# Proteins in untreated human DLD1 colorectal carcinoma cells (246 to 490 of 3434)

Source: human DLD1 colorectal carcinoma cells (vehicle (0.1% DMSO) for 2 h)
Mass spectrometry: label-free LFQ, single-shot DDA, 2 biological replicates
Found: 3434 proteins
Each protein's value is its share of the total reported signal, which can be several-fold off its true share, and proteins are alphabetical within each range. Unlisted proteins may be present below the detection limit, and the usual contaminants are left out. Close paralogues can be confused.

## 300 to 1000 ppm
ABCE1; ACAD9; ACAT1; ACTR2; ACTR3; AGR2; AIMP1; ALDH18A1; ALYREF; ANP32A; ANP32B.
ANXA3; ANXA4; AP2B1; APEX1; ARF1/ARF3; ATPAF1; BSG; C1QBP; CACYBP; CAD; CAND1.
CANX; CAP1; CAPN1; CAPNS1; CAPRIN1; CAPZA1; CAPZB; COPA; CPOX; CS; CSDE1.
CTTN; DARS1; DDB1; DDX1; DDX17; DDX21; DDX39B; DDX6; DHX15; DPYSL2; DUT.
ECHS1; EFTUD2; EIF2S1; EIF2S3/EIF2S3B; EIF3C/EIF3CL; EIF3D; EIF3E; EIF3I; EIF3L; EIF4A3; EIF4H.
EIF6; ELAVL1; EPB41L2; EPCAM; ERH; ETF1; ETFB; EWSR1; EZR; FH; FKBP3.
FKBP4; FUS; G3BP2; GARS1; GART; GCN1; GLO1; GLUD1/GLUD2; GMPS; GSPT1; GSR.
GSTM3; H3C1/H3-4/H3-3A/…; HDGF; HDLBP; HINT1; HMGB2; HMGCS1; HNRNPA0; HNRNPAB; HNRNPDL; HNRNPR.
HSD17B10; HSP90AB2P; HSPH1; IARS1; ILF2; IMMT; IPO7; IQGAP1; JUP; KARS1; KIF5B.
KPNA2; LAP3; LIMA1; LMNB2; LTA4H; MACROH2A1; MAPRE1; MAT2A; MCM2; MCM3; MCM4.
MCM5; MCM6; MCM7; METAP2; MYL12A/MYL12B; MYL6; NARS1; NEDD4; NOP58; NPEPPS; NUMA1.
OAT; PDCD6IP; PDIA6; PFKP; PNP; PPP1CA; PPP2CA; PPP2R1A; PRDX4; PRKCSH; PRPF19.
PRPF8; PSMA3; PSMA4; PSMB1; PSMB2; PSMB5; PSMC2; PSMC4; PSMC5; PSMC6; PSMD1.
PSMD11; PSMD13; PSMD2; PSMD3; PSMD4; PSMD6; PSME1; PYGB; QARS1; RAD23B; RARS1.
RBBP4; RBBP7; RBM14; RBM3; RBMX; RCC1; RCC2; RCN1; RHOA; RNH1; RNPEP.
RPL10; RPL11; RPL13A; RPL14; RPL18A; RPL19; RPL21; RPL22; RPL23; RPL23A; RPL24.
RPL26; RPL30; RPL34; RPL35; RPL35A; RPL36; RPL9; RPS17; RPS24; RPS25; RPS26/RPS26P11.
RPS27; RPS28; RPS5; RPS7; RRM1; RSL1D1; RTCB; RUVBL1; RUVBL2; S100A10; SEPTIN2.
SEPTIN9; SERPINB1; SF3A1; SF3B1; SF3B2; SF3B3; SHMT2; SLC12A2; SLC25A3; SLC25A5; SLC3A2.
SLIRP; SND1; SNRNP200; SNRPB/SNRPN; SNRPD1; SNRPD2; SNRPD3; SNU13; SRRM2; SRRT; SRSF1.
SRSF3; SRSF6; SRSF7; SSRP1; STMN1; SUGT1; TAGLN2; TARS1; THRAP3; TLN1; TMPO.
TNPO1; TPR; TPT1; TRAP1; TUBA1C; TUBB8; TXNDC5; TXNL1; UBAP2L; UGP2; UQCRC1.
UQCRC2; USP14; YARS1.